## NSFL1C NSFL1 cofactor p47 in Macaca mulatta

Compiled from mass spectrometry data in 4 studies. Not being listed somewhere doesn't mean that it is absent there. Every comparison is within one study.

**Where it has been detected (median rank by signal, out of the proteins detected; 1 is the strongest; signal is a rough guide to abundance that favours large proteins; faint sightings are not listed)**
  carotid artery: no. 880 of 4500 (1 study)
  entorhinal cortex: no. 730 of 1300 (1 study)
  primary visual cortex: no. 780 of 1200 (1 study)
  dorsolateral prefrontal cortex: no. 750 of 1100 (1 study)
  seminal plasma: no. 1100 of 1600 (1 study)

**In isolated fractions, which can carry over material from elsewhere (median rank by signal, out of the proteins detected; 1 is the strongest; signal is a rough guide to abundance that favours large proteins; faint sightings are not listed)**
  prefrontal cortex, heat-stable fraction: no. 230 of 1200 (1 study)